Uncharacterized protein At1g21580 (At1g21580) in Arabidopsis thaliana

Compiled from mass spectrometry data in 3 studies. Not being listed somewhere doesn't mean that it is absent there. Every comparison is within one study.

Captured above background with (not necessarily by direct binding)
  SPL-GFP anti-GFP pull-down vs input, in anti-GFP pull-downs from nuclear extracts of induced inflorescences of Arabidopsis thaliana pSPL:SPL-GFP pAP1:AP1-GR ap1 cal plants at 9 days after induction vs nuclear extracts of induced inflorescences of Arabidopsis thaliana pSPL:SPL-GFP pAP1:AP1-GR ap1 cal plants at 9 days after induction: 4.3× (n=4)
  ACINUS-TurboID vs TurboID-YFP control, in streptavidin pull-downs from 10-day-old Arabidopsis thaliana seedlings: 20× (n=3)
  ACINUSΔRSB-TurboID vs TurboID-YFP control, in streptavidin pull-downs from 10-day-old Arabidopsis thaliana seedlings: 3× (n=3)
  PININ-TurboID vs TurboID-YFP control, in streptavidin pull-downs from 10-day-old Arabidopsis thaliana seedlings: quantified only in PININ-TurboID (n=3)
  SR45-TurboID vs TurboID-YFP control, in streptavidin pull-downs from 10-day-old Arabidopsis thaliana seedlings: 5.7× (n=3)
  RSB-TurboID pull-down vs YFP-TurboID control, in streptavidin pull-downs from biotin-treated Arabidopsis thaliana seedlings expressing TurboID fusions: 11× (n=3)